**Saccharomyces cerevisiae GUT2 – Glycerol-3-phosphate dehydrogenase, mitochondrial**

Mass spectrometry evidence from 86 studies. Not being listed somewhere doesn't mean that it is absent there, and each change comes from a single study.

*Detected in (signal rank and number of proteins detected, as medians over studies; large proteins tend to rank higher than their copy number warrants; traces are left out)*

• colonies  #210 of 2500 (1 study)
• meiotic cells  #240 of 2600 (1 study)
• cultured cells  #850 of 3200 (67 studies, middle half 380 to 1300)
• yeast bread (Triticum aestivum with Saccharomyces cerevisiae)  #720 of 1400 (1 study)

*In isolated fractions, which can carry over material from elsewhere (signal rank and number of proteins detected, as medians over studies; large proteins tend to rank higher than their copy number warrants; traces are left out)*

• cultured cells, mitochondria  #47 of 2600 (7 studies, 13 to 450)
• cultured cells, crude membranes  #510 of 3500 (1 study)
• cultured cells, carbonate-washed membranes  #470 of 2900 (1 study)
• cultured cells, insoluble fraction  #730 of 3200 (2 studies, 700 to 760)

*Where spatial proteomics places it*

• mitochondrion  yeast cells

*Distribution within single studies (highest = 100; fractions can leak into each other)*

• fractions of cultured cells: ER membranes, Rtn1 immunoisolation 100, carbonate-washed membranes 73, crude membranes 64, whole 48
• fractions of cultured cells: 3,000 g pellet 100, 1,000 g pellet 71, 6,000 g pellet 26

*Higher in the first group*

• stationary phase vs logarithmic phase, both in YPD medium [Saccharomyces cerevisiae cells]: 5.2x (n=2)
• tunicamycin (4 h) vs untreated [wild-type Saccharomyces cerevisiae cells grown in SCD medium]: 8.5x (n=4)
• rpn4 deletion vs wild type, both untreated [wild-type Saccharomyces cerevisiae cells grown in SCD medium]: 1.9x (n=4)
• tunicamycin (4 h) vs untreated, in rpn4 deletion cells [wild-type Saccharomyces cerevisiae cells grown in SCD medium]: 3.9x (n=4)
• rrp6 deletion vs wild type, both naive [Saccharomyces cerevisiae BY4741 rrp6 deletion cells vs Saccharomyces cerevisiae BY4741 wild-type cells]: 1.7x (n=4)
• 48 h vs 24 h of growth, wild type [Saccharomyces cerevisiae whole-cell lysates from liquid culture]: 4.4x (n=4)
• heat stress (39 C) vs unstressed, supernatant fraction [high-speed sedimentation fractions of cross-linked lysate of Saccharomyces cerevisiae cells expressing Myc-tagged Tpk3]: 1.5x (n=3)
• 2 h glycerol at 37°C vs glucose, wild type [Saccharomyces cerevisiae BY4741 cells]: 4.4x (n=4)
• 2 ug/ml tunicamycin (3 h) vs untreated [whole-cell homogenate of Saccharomyces cerevisiae (strain SSY122) cells grown in SCD medium]: 4.3x (n=3)
• ethanol vs glucose as carbon source, wild type [Saccharomyces cerevisiae cells]: 31x (n=4)
• oleate vs glucose as carbon source [whole cells of Saccharomyces cerevisiae strain BY4741]: 3.8x (n=4)
• glucose starvation in SC medium for 20 h vs exponential growth in glucose medium [haploid Saccharomyces cerevisiae cells grown in SCD medium]: 1.9x (n=4)

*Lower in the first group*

• nitrogen limitation (C/N 30) vs carbon limitation [Saccharomyces cerevisiae chemostat cultures at dilution rate 0.2 per hour]: 2.5x (n=2)
• nitrogen limitation (C/N 50) vs carbon limitation [Saccharomyces cerevisiae chemostat cultures at dilution rate 0.2 per hour]: 3.2x (n=2)
• nitrogen limitation (C/N 115) vs carbon limitation [Saccharomyces cerevisiae chemostat cultures at dilution rate 0.2 per hour]: 3.6x (n=2)
• 12 °C vs 30 °C [Saccharomyces cerevisiae bioethanol strain Ethanol Red grown in anaerobic glucose-limited chemostats]: 5.5x (n=3)
• 42 °C for 60 min vs 25 °C, Hsf1-depleted Msn2/4-deleted cells [Saccharomyces cerevisiae cells]: quantified only in Mutant soluble 25C (n=3)
• 37 °C for 60 min vs 25 °C, Hsf1-depleted Msn2/4-deleted cells [Saccharomyces cerevisiae cells]: quantified only in Mutant soluble 25C (n=3)
• Hsf1 depletion with Msn2/Msn4 deletion vs control strain, at 37 °C for 30 min [Saccharomyces cerevisiae anchor-away strain cells]: 1.6x (n=3)
• 2 h recovery vs YPE growth, wild type [Saccharomyces cerevisiae cells]: 1.9x (n=3)
• atg13 pho81 double deletion vs wild type, both under phosphate starvation [Saccharomyces cerevisiae W303-derived yeast cells]: 1.5x (n=3)
• atg13 deletion vs wild type, both under nitrogen starvation [Saccharomyces cerevisiae W303-derived yeast cells]: 2.1x (n=3)
• atg13 pho81 double deletion vs wild type, both under nitrogen starvation [Saccharomyces cerevisiae W303-derived yeast cells]: 2.2x (n=3)
• 8 mM DTT (2 h) vs untreated [whole-cell homogenate of Saccharomyces cerevisiae (strain SSY122) cells grown in SCD medium]: 1.8x (n=3)
• antimycin A vs no antimycin A, 20 h glucose starvation [haploid Saccharomyces cerevisiae cells grown in SCD medium]: 1.9x (n=4)

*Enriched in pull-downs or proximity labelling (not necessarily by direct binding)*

• Phb1-ALFA pull-down vs untagged wild type, both treated with DSG [anti-ALFA pull-downs from isolated mitochondria of Saccharomyces cerevisiae W303 strains]: 5.8x (n=5)
• ALFA-tagged Lcb1 lacking transmembrane helix 1 pull-down vs untagged control pull-down [anti-ALFA pull-downs from Saccharomyces cerevisiae cells]: 4.9x (n=3)
• Psd1-His vs untagged wild type [Psd1-His containing complexes from mitochondria of Saccharomyces cerevisiae]: 2x (n=4)
• intermembrane space APEX vs no APEX, wild type [streptavidin pull-downs of biotinylated proteins from isolated mitochondria of Saccharomyces cerevisiae]: 3.8x (n=4)

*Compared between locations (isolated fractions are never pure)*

• Elo3-isolated ER membranes vs whole cell lysate [Saccharomyces cerevisiae cells expressing Elo3 bait grown in SCD complete medium]: 1.9x higher (n=3)
• Rtn1-isolated ER membranes vs whole cell lysate [Saccharomyces cerevisiae cells expressing Rtn1 bait grown in SCD complete medium]: 1.7x higher (n=3)

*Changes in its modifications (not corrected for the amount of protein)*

• S304 phosphorylation (P32191): 8 days of starvation vs exponential growth, both untreated [Saccharomyces cerevisiae cells grown in SD medium]: quantified only in day 8 untreated (n=3)